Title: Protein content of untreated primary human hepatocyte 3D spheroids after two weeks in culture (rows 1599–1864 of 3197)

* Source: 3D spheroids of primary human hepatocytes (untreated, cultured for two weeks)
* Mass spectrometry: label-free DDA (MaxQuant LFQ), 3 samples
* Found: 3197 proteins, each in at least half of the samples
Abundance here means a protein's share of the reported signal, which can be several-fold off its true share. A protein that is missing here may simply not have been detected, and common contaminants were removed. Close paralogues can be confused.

1599. MAP2K1, Dual specificity mitogen-activated protein kinase kinase 1: 61 ppm
1600. SRRT, Serrate RNA effector molecule homolog: 61 ppm
1601. CLPB, Mitochondrial disaggregase: 60 ppm
1602. NOP56, Nucleolar protein 56: 60 ppm
1603. SEPHS2, Selenide, water dikinase 2: 60 ppm
1604. PSMB5, Proteasome subunit beta type-5: 60 ppm
1605. CNN3, Calponin-3: 60 ppm
1606. EPPK1, Epiplakin: 60 ppm
1607. UGT2A3, UDP-glucuronosyltransferase 2A3: 60 ppm
1608. ACSL3, Fatty acid CoA ligase Acsl3: 60 ppm
1609. ARPC1A, Actin-related protein 2/3 complex subunit 1A: 60 ppm
1610. TMEM120A, Transmembrane protein 120A: 59 ppm
1611. SUGT1, Protein SGT1 homolog: 59 ppm
1612. APOM, Apolipoprotein M: 59 ppm
1613. MVD, Diphosphomevalonate decarboxylase: 59 ppm
1614. LSR, Lipolysis-stimulated lipoprotein receptor: 59 ppm
1615. SEC63, Translocation protein SEC63 homolog: 59 ppm
1616. LTF, Lactotransferrin: 59 ppm
1617. MTAP, S-methyl-5'-thioadenosine phosphorylase: 59 ppm
1618. ANGPTL3, Angiopoietin-related protein 3: 59 ppm
1619. NAGK, N-acetyl-D-glucosamine kinase: 59 ppm
1620. SRP54, Signal recognition particle subunit SRP54: 59 ppm
1621. SLC38A3, Sodium-coupled neutral amino acid transporter 3: 59 ppm
1622. LIPC, Hepatic triacylglycerol lipase: 59 ppm
1623. TOR1AIP2, Torsin-1A-interacting protein 2: 58 ppm
1624. AGPAT3, 1-acyl-sn-glycerol-3-phosphate acyltransferase gamma: 58 ppm
1625. C5, Complement C5: 58 ppm
1626. IBA57, Iron-sulfur cluster assembly factor IBA57, mitochondrial: 58 ppm
1627. PEX19, Peroxisomal biogenesis factor 19: 58 ppm
1628. AP2A2, AP-2 complex subunit alpha-2: 58 ppm
1629. USP14, Ubiquitin carboxyl-terminal hydrolase 14: 58 ppm
1630. PLOD2, Procollagen-lysine,2-oxoglutarate 5-dioxygenase 2: 58 ppm
1631. H1-5, Histone H1.5: 58 ppm
1632. EHD1, EH domain-containing protein 1: 58 ppm
1633. GDI1, Rab GDP dissociation inhibitor alpha: 58 ppm
1634. NOP58, Nucleolar protein 58: 58 ppm
1635. DHX15, ATP-dependent RNA helicase DHX15: 57 ppm
1636. PRKAR1A, cAMP-dependent protein kinase type I-alpha regulatory subunit: 57 ppm
1637. F2, Prothrombin: 57 ppm
1638. SNRNP200, U5 small nuclear ribonucleoprotein 200 kDa helicase: 57 ppm
1639. CSDE1, Cold shock domain-containing protein E1: 57 ppm
1640. VMP1, Vacuole membrane protein 1: 57 ppm
1641. APOL3, Apolipoprotein L3: 57 ppm
1642. SCRN2, Secernin-2: 57 ppm
1643. DNAJA3, DnaJ homolog subfamily A member 3, mitochondrial: 57 ppm
1644. SEC11A, Signal peptidase complex catalytic subunit SEC11A: 57 ppm
1645. RMND1, Required for meiotic nuclear division protein 1 homolog: 57 ppm
1646. OCLN, Occludin: 57 ppm
1647. TPD52, Tumor protein D52: 57 ppm
1648. AP2A1, AP-2 complex subunit alpha-1: 57 ppm
1649. CUTA, Protein CutA: 57 ppm
1650. AGFG1, Arf-GAP domain and FG repeat-containing protein 1: 57 ppm
1651. MRPS22, Small ribosomal subunit protein mS22: 56 ppm
1652. UBE2I, SUMO-conjugating enzyme UBC9: 56 ppm
1653. BROX, BRO1 domain-containing protein BROX: 56 ppm
1654. FADS2, Acyl-CoA 6-desaturase: 56 ppm
1655. ATP13A1, Endoplasmic reticulum transmembrane helix translocase: 56 ppm
1656. LBR, Delta(14)-sterol reductase LBR: 56 ppm
1657. IFI30, Gamma-interferon-inducible lysosomal thiol reductase: 56 ppm
1658. CD2AP, CD2-associated protein: 56 ppm
1659. UBE2K, Ubiquitin-conjugating enzyme E2 K: 56 ppm
1660. VPS4B, Vacuolar protein sorting-associated protein 4B: 56 ppm
1661. PUF60, Poly(U)-binding-splicing factor PUF60: 56 ppm
1662. SUMO1, Small ubiquitin-related modifier 1: 56 ppm
1663. AMDHD1, Probable imidazolonepropionase: 56 ppm
1664. GNB2/GNB4, Guanine nucleotide-binding protein G(I)/G(S)/G(T) subunit beta-2: 56 ppm
1665. NDUFA3, NADH dehydrogenase [ubiquinone] 1 alpha subcomplex subunit 3: 56 ppm
1666. TNS1, Tensin-1: 56 ppm
1667. UMPS, Uridine 5'-monophosphate synthase: 56 ppm
1668. PSMF1, Proteasome inhibitor PI31 subunit: 55 ppm
1669. CD14, Monocyte differentiation antigen CD14: 55 ppm
1670. MPI, Mannose-6-phosphate isomerase: 55 ppm
1671. LMO7, LIM domain only protein 7: 55 ppm
1672. CDK5RAP3, CDK5 regulatory subunit-associated protein 3: 55 ppm
1673. CDH2, Cadherin-2: 55 ppm
1674. RBM14, RNA-binding protein 14: 55 ppm
1675. AHSA1, Activator of 90 kDa heat shock protein ATPase homolog 1: 55 ppm
1676. PIK3AP1, Phosphoinositide 3-kinase adapter protein 1: 55 ppm
1677. ACAD8, Isobutyryl-CoA dehydrogenase, mitochondrial: 55 ppm
1678. PTRHD1, Putative peptidyl-tRNA hydrolase PTRHD1: 55 ppm
1679. CAMK2D, Calcium/calmodulin-dependent protein kinase type II subunit delta: 54 ppm
1680. PPT1, Palmitoyl-protein thioesterase 1: 54 ppm
1681. RRAS2, Ras-related protein R-Ras2: 54 ppm
1682. DARS2, Aspartate--tRNA ligase, mitochondrial: 54 ppm
1683. RSU1, Ras suppressor protein 1: 54 ppm
1684. NUCKS1, Nuclear ubiquitous casein and cyclin-dependent kinase substrate 1: 54 ppm
1685. GMPPA, Mannose-1-phosphate guanylyltransferase regulatory subunit alpha: 54 ppm
1686. PLOD3, Multifunctional procollagen lysine hydroxylase and glycosyltransferase LH3: 54 ppm
1687. LANCL2, LanC-like protein 2: 54 ppm
1688. PTGES2, Prostaglandin E synthase 2: 54 ppm
1689. GLUD2, Glutamate dehydrogenase 2, mitochondrial: 54 ppm
1690. HS1BP3, HCLS1-binding protein 3: 54 ppm
1691. FLII, Protein flightless-1 homolog: 54 ppm
1692. MIA2, Melanoma inhibitory activity protein 2: 54 ppm
1693. STX12, Syntaxin-12: 54 ppm
1694. KDSR, 3-ketodihydrosphingosine reductase: 54 ppm
1695. ABCC6, ATP-binding cassette sub-family C member 6: 54 ppm
1696. ME2, NAD-dependent malic enzyme, mitochondrial: 54 ppm
1697. ANXA13, Annexin A13: 53 ppm
1698. SERPINE1, Plasminogen activator inhibitor 1: 53 ppm
1699. RAB10, Ras-related protein Rab-10: 53 ppm
1700. TXNDC17, Thioredoxin domain-containing protein 17: 53 ppm
1701. TM9SF2, Transmembrane 9 superfamily member 2: 53 ppm
1702. IDE, Insulin-degrading enzyme: 53 ppm
1703. SNRPA1, U2 small nuclear ribonucleoprotein A': 53 ppm
1704. TIMM8A, Mitochondrial import inner membrane translocase subunit Tim8 A: 53 ppm
1705. MGLL, Monoglyceride lipase: 53 ppm
1706. CYP2J2, Cytochrome P450 2J2: 53 ppm
1707. UPF1, Regulator of nonsense transcripts 1: 53 ppm
1708. ABCB1, ATP-dependent translocase ABCB1: 53 ppm
1709. ANO10, Anoctamin-10: 53 ppm
1710. TMBIM6, Bax inhibitor 1: 53 ppm
1711. ATP6V1G1/ATP6V1G2, V-type proton ATPase subunit G 1: 53 ppm
1712. XPO1, Exportin-1: 53 ppm
1713. SRM, Spermidine synthase: 53 ppm
1714. SF1, Splicing factor 1: 53 ppm
1715. GMFB, Glia maturation factor beta: 53 ppm
1716. GSTM3, Glutathione S-transferase Mu 3: 53 ppm
1717. TMEM70, Transmembrane protein 70, mitochondrial: 53 ppm
1718. DCTN1, Dynactin subunit 1: 52 ppm
1719. RANGAP1, Ran GTPase-activating protein 1: 52 ppm
1720. SLC25A22, Mitochondrial glutamate carrier 1: 52 ppm
1721. G3BP1, Ras GTPase-activating protein-binding protein 1: 52 ppm
1722. TRIM56, E3 ubiquitin-protein ligase TRIM56: 52 ppm
1723. MAPK1, Mitogen-activated protein kinase 1: 52 ppm
1724. GNAI3, Guanine nucleotide-binding protein G(i) subunit alpha-3: 52 ppm
1725. AGPAT2, 1-acyl-sn-glycerol-3-phosphate acyltransferase beta: 52 ppm
1726. ABCB7, Iron-sulfur clusters transporter ABCB7, mitochondrial: 52 ppm
1727. GALNS, N-acetylgalactosamine-6-sulfatase: 52 ppm
1728. SH3BGRL, Adapter SH3BGRL: 52 ppm
1729. C8orf82, UPF0598 protein C8orf82: 52 ppm
1730. SRSF7, Serine/arginine-rich splicing factor 7: 52 ppm
1731. RTRAF, RNA transcription, translation and transport factor protein: 52 ppm
1732. LBP, Lipopolysaccharide-binding protein: 52 ppm
1733. LSM2, U6 snRNA-associated Sm-like protein LSm2: 52 ppm
1734. CHTOP, Chromatin target of PRMT1 protein: 52 ppm
1735. PARVA, Alpha-parvin: 52 ppm
1736. LSP1, Lymphocyte-specific protein 1: 52 ppm, found in 2 of 3
1737. PHYKPL, 5-phosphohydroxy-L-lysine phospho-lyase: 52 ppm
1738. ACP2, Lysosomal acid phosphatase: 52 ppm
1739. AGMO, Alkylglycerol monooxygenase: 51 ppm
1740. SDF2L1, Stromal cell-derived factor 2-like protein 1: 51 ppm
1741. DKC1, H/ACA ribonucleoprotein complex subunit DKC1: 51 ppm
1742. KRT7, Keratin, type II cytoskeletal 7: 51 ppm
1743. EIF4B, Eukaryotic translation initiation factor 4B: 51 ppm
1744. CACYBP, Calcyclin-binding protein: 51 ppm
1745. WARS1, Tryptophan--tRNA ligase, cytoplasmic: 51 ppm
1746. MAGT1, Dolichyl-diphosphooligosaccharide--protein glycosyltransferase subunit MAGT1: 51 ppm
1747. MAP2K2, Dual specificity mitogen-activated protein kinase kinase 2: 51 ppm
1748. GBP1, Guanylate-binding protein 1: 51 ppm
1749. MGAT1, Alpha-1,3-mannosyl-glycoprotein 2-beta-N-acetylglucosaminyltransferase: 51 ppm
1750. THRAP3, Thyroid hormone receptor-associated protein 3: 51 ppm
1751. DUSP23, Dual specificity protein phosphatase 23: 51 ppm
1752. APOL1, Apolipoprotein L1: 51 ppm
1753. ZNF207, BUB3-interacting and GLEBS motif-containing protein ZNF207: 51 ppm
1754. GBP2, Guanylate-binding protein 2: 51 ppm
1755. FAT1, Protocadherin Fat 1: 51 ppm
1756. LANCL1, Glutathione S-transferase LANCL1: 51 ppm
1757. AIMP2, Aminoacyl tRNA synthase complex-interacting multifunctional protein 2: 51 ppm
1758. ASMTL, Probable bifunctional dTTP/UTP pyrophosphatase/methyltransferase protein: 51 ppm
1759. NUDT3, Diphosphoinositol polyphosphate phosphohydrolase 1: 51 ppm
1760. STAT5B/STAT5A, Signal transducer and activator of transcription 5B: 51 ppm
1761. PHKG2, Phosphorylase b kinase gamma catalytic chain, liver/testis isoform: 51 ppm
1762. PALM3, Paralemmin-3: 51 ppm
1763. DNAJC3, DnaJ homolog subfamily C member 3: 50 ppm
1764. WASL, Actin nucleation-promoting factor WASL: 50 ppm
1765. CDIPT, CDP-diacylglycerol--inositol 3-phosphatidyltransferase: 50 ppm
1766. NDUFA11, NADH dehydrogenase [ubiquinone] 1 alpha subcomplex subunit 11: 50 ppm
1767. NDUFB8, NADH dehydrogenase [ubiquinone] 1 beta subcomplex subunit 8, mitochondrial: 50 ppm
1768. COL6A3, Collagen alpha-3(VI) chain: 50 ppm
1769. EEA1, Early endosome antigen 1: 50 ppm
1770. AZGP1, Zinc-alpha-2-glycoprotein: 50 ppm
1771. KPNA3, Importin subunit alpha-4: 50 ppm
1772. CLUH, Clustered mitochondria protein homolog: 50 ppm
1773. SMNDC1, Survival of motor neuron-related-splicing factor 30: 50 ppm
1774. FBXO2, F-box only protein 2: 50 ppm
1775. ATP6V1E1, V-type proton ATPase subunit E 1: 50 ppm
1776. TMOD3, Tropomodulin-3: 50 ppm
1777. PHKB, Phosphorylase b kinase regulatory subunit beta: 50 ppm
1778. API5, Apoptosis inhibitor 5: 50 ppm
1779. SF3A1, Splicing factor 3A subunit 1: 50 ppm
1780. NENF, Neudesin: 50 ppm
1781. AUH, Methylglutaconyl-CoA hydratase, mitochondrial: 50 ppm
1782. PHYHD1, Phytanoyl-CoA dioxygenase domain-containing protein 1: 50 ppm
1783. PNN, Pinin: 49 ppm
1784. DRG1, Developmentally-regulated GTP-binding protein 1: 49 ppm
1785. ACBD3, Golgi resident protein GCP60: 49 ppm
1786. CYP2B6, Cytochrome P450 2B6: 49 ppm
1787. PREP, Prolyl endopeptidase: 49 ppm
1788. IMPA1, Inositol monophosphatase 1: 49 ppm
1789. PPP2CA/PPP2CB, Serine/threonine-protein phosphatase 2A catalytic subunit alpha isoform: 49 ppm
1790. PLGRKT, Plasminogen receptor (KT): 49 ppm
1791. TIMM9, Mitochondrial import inner membrane translocase subunit Tim9: 49 ppm
1792. NDUFC2, NADH dehydrogenase [ubiquinone] 1 subunit C2: 49 ppm
1793. ETF1, Eukaryotic peptide chain release factor subunit 1: 49 ppm
1794. NHERF2, Na(+)/H(+) exchange regulatory cofactor NHE-RF2: 49 ppm
1795. APOO, MICOS complex subunit MIC26: 49 ppm
1796. EIF4G2, Eukaryotic translation initiation factor 4 gamma 2: 49 ppm
1797. PABPC4, Polyadenylate-binding protein 4: 49 ppm
1798. EEF1E1, Eukaryotic translation elongation factor 1 epsilon-1: 49 ppm
1799. IQGAP1, Ras GTPase-activating-like protein IQGAP1: 48 ppm
1800. OSTF1, Osteoclast-stimulating factor 1: 48 ppm
1801. GALNT2, Polypeptide N-acetylgalactosaminyltransferase 2: 48 ppm
1802. BCS1L, Mitochondrial chaperone BCS1: 48 ppm
1803. MTCH1, Mitochondrial carrier homolog 1: 48 ppm
1804. CENPV, Centromere protein V: 48 ppm
1805. HNRNPAB, Heterogeneous nuclear ribonucleoprotein A/B: 48 ppm
1806. ELMOD2, ELMO domain-containing protein 2: 48 ppm
1807. EIF2B2, Translation initiation factor eIF2B subunit beta: 48 ppm
1808. SELENOO, Protein adenylyltransferase SelO, mitochondrial: 48 ppm
1809. KPNA4, Importin subunit alpha-3: 48 ppm
1810. LIMA1, LIM domain and actin-binding protein 1: 48 ppm
1811. ARMT1, Damage-control phosphatase ARMT1: 48 ppm
1812. DCTN2, Dynactin subunit 2: 48 ppm
1813. PYM1, Partner of Y14 and mago: 48 ppm
1814. CSNK2A1/CSNK2A3, Casein kinase II subunit alpha: 48 ppm
1815. AARS2, Alanine--tRNA ligase, mitochondrial: 48 ppm
1816. GNPNAT1, Glucosamine 6-phosphate N-acetyltransferase: 48 ppm
1817. DNASE2, Deoxyribonuclease-2-alpha: 48 ppm
1818. MAVS, Mitochondrial antiviral-signaling protein: 48 ppm
1819. ABCC3, ATP-binding cassette sub-family C member 3: 48 ppm
1820. RALA, Ras-related protein Ral-A: 48 ppm
1821. HPX, Hemopexin: 48 ppm
1822. UROD, Uroporphyrinogen decarboxylase: 48 ppm
1823. PGPEP1, Pyroglutamyl-peptidase 1: 48 ppm
1824. TBRG4, FAST kinase domain-containing protein 4: 48 ppm
1825. SF3B2, Splicing factor 3B subunit 2: 47 ppm
1826. PRMT1, Protein arginine N-methyltransferase 1: 47 ppm
1827. EMC2, ER membrane protein complex subunit 2: 47 ppm
1828. HSPH1, Heat shock protein 105 kDa: 47 ppm
1829. GSPT1, Eukaryotic peptide chain release factor GTP-binding subunit ERF3A: 47 ppm
1830. TMEM126A, Transmembrane protein 126A: 47 ppm
1831. UBXN1, UBX domain-containing protein 1: 47 ppm
1832. SIRT3, NAD-dependent protein deacetylase sirtuin-3, mitochondrial: 47 ppm
1833. EIF5B, Eukaryotic translation initiation factor 5B: 47 ppm
1834. BCO2, Carotenoid-cleaving dioxygenase, mitochondrial: 47 ppm
1835. UBA7, Ubiquitin-like modifier-activating enzyme 7: 47 ppm
1836. PABPN1, Polyadenylate-binding protein 2: 47 ppm
1837. ARFGAP2, ADP-ribosylation factor GTPase-activating protein 2: 47 ppm
1838. ASGR2, Asialoglycoprotein receptor 2: 47 ppm
1839. ITGAV, Integrin alpha-V: 47 ppm
1840. LSM5, U6 snRNA-associated Sm-like protein LSm5: 47 ppm
1841. SMAP, Small acidic protein: 47 ppm
1842. FERMT2, Fermitin family homolog 2: 47 ppm
1843. HMOX2, Heme oxygenase 2: 47 ppm
1844. NDUFB5, NADH dehydrogenase [ubiquinone] 1 beta subcomplex subunit 5, mitochondrial: 47 ppm
1845. FARP1, FERM, ARHGEF and pleckstrin domain-containing protein 1: 47 ppm
1846. CIRBP, Cold-inducible RNA-binding protein: 47 ppm
1847. ESYT2, Extended synaptotagmin-2: 47 ppm
1848. DAZAP1, DAZ-associated protein 1: 46 ppm
1849. BCLAF1, Bcl-2-associated transcription factor 1: 46 ppm
1850. DHODH, Dihydroorotate dehydrogenase (quinone), mitochondrial: 46 ppm
1851. SLCO2B1, Solute carrier organic anion transporter family member 2B1: 46 ppm
1852. SARNP, SAP domain-containing ribonucleoprotein: 46 ppm
1853. TARS2, Threonine--tRNA ligase, mitochondrial: 46 ppm
1854. OAS3, 2'-5'-oligoadenylate synthase 3: 46 ppm
1855. EIF3H, Eukaryotic translation initiation factor 3 subunit H: 46 ppm
1856. MPDU1, Mannose-P-dolichol utilization defect 1 protein: 46 ppm
1857. SELENOI, Ethanolaminephosphotransferase 1: 46 ppm
1858. AGT, Angiotensinogen: 46 ppm
1859. CTSS, Cathepsin S: 46 ppm
1860. TPR, Nucleoprotein TPR: 46 ppm
1861. SLC33A1, Acetyl-coenzyme A transporter 1: 46 ppm
1862. PLA2G12B, Group XIIB secretory phospholipase A2-like protein: 46 ppm
1863. MYO1D, Unconventional myosin-Id: 46 ppm
1864. DPM1, Dolichol-phosphate mannosyltransferase subunit 1: 46 ppm